## CELE_F13G11.3 (Uterine Lumin Expressed/locailized) in Caenorhabditis elegans [Q067X2]

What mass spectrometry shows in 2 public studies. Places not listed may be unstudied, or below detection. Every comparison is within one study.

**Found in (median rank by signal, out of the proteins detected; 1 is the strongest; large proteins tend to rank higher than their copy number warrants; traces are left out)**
  whole organism	no. 2200 of 3800 (1 study)

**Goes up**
  adult day 12 vs adult day 2, both control RNAi, in whole adult Caenorhabditis elegans worms fed E. coli HT115: 23x (n=5)

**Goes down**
  ncl-1 RNAi vs control RNAi at adult day 12, in whole adult Caenorhabditis elegans worms fed E. coli HT115: 1.6x (n=5)